**45 kDa calcium-binding protein (SDF4) in Bos taurus**

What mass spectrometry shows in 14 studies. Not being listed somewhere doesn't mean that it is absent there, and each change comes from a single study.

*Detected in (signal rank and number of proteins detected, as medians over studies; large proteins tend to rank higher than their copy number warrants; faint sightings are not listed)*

- testis: #160 of 4400 (1 study)
- milk (Bos mutus with Bos taurus): #94 of 410 (1 study)
- kefir (microbial community with Bos taurus): #100 of 390 (1 study)
- milk: #120 of 410 (2 studies, 110 to 130)
- cottage cheese (microbial community with Bos taurus): #170 of 700 (1 study)
- sour cream (microbial community with Bos taurus): #160 of 400 (1 study)
- yogurt (microbial community with Bos taurus): #190 of 580 (1 study)
- vitreous humor: #530 of 1200 (1 study)
- anterior pituitary: #1100 of 3800 (1 study)
- myoblasts: #1400 of 4800 (1 study)
- granulosa cells: #1300 of 4100 (1 study)
- arcuate nucleus: #1400 of 4300 (1 study)
- submandibular gland: #1300 of 3100 (1 study)
- sperm: #940 of 1600 (2 studies, 930 to 950)
- cumulus cells: #1500 of 2100 (1 study)

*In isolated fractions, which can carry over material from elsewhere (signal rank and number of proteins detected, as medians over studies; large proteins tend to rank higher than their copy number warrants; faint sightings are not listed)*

- seminal plasma, extracellular vesicles: #220 of 1800 (1 study)

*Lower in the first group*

- dexamethasone vs untreated — culture medium of knee articular cartilage explants from 1-2-week-old calves — 2-fold (n=3)

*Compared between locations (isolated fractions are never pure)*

- endometrium vs oviduct — Bos taurus decellularized extracellular matrix — 2.3-fold higher (n=10)